# Clostridioides difficile CD630_05440 Ornithine cyclodeaminase

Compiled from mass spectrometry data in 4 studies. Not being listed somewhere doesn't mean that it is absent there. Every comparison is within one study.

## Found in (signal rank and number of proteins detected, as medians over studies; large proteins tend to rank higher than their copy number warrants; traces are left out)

cultured cells (Clostridioides difficile with Agathobacter rectalis)	#280 of 1700 (1 study)
cultured cells	#380 of 1600 (3 studies, 350 to 680)

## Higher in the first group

Clostridioides difficile 630 grown anaerobically in mGAM medium; co-culture with Agathobacter rectalis vs mono-culture: 1.5× (n=4)

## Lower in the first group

spores of Clostridioides difficile 630 vs vegetative cells of Clostridioides difficile 630 grown in culture; spores vs vegetative cells: 1.6× (n=3)